Title: Actin-related protein 7 (ARP7) in Oryza sativa

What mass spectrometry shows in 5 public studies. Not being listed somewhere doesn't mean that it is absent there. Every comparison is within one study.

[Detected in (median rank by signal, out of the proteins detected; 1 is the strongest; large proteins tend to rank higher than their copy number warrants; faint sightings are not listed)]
* leaf (Oryza sativa with Magnaporthe oryzae); #710 of 2300 (1 study)
* shoot (Oryza sativa with Rhizoctonia solani); #2300 of 4300 (1 study)
* shoot; #2300 of 4300 (1 study)
* leaf; #2600 of 5200 (4 studies, 980 to 6200)